Gallus gallus ACADL, Long-chain specific acyl-CoA dehydrogenase, mitochondrial [F1NC38]

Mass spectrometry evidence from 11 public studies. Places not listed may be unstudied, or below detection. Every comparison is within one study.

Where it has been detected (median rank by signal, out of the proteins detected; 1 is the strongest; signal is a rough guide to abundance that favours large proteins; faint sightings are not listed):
- liver; rank 80 of 3300 (2 studies, 78 to 83)
- skeletal muscle; rank 120 of 1000 (1 study)
- bursa of Fabricius (Gallus gallus with Reticuloendotheliosis virus); rank 550 of 5600 (1 study)
- chondrogenic micromass culture; rank 580 of 5900 (1 study)
- breast muscle; rank 200 of 400 (1 study)
- brain; rank 820 of 6300 (1 study)
- DT40 cells; rank 750 of 5100 (2 studies, 500 to 1000)
- midbrain; rank 3300 of 5800 (1 study)

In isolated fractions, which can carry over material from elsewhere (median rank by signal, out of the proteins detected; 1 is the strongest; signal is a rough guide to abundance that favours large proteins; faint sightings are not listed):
- pectoralis major muscle, sarcoplasmic reticulum; rank 460 of 1700 (1 study)

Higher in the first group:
- chondrogenic micromass cultures from chicken embryonic limb bud chondroprogenitor cells; day 15 vs day 1 of chondrogenic culture: 2.2× (n=3)
- chondrogenic micromass cultures from chicken embryonic limb bud chondroprogenitor cells; day 6 vs day 1 of chondrogenic culture: 1.9× (n=3)

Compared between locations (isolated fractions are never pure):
- Gallus gallus embryo cells; migrasomes (trypsin) vs cell body: 2× higher (n=2)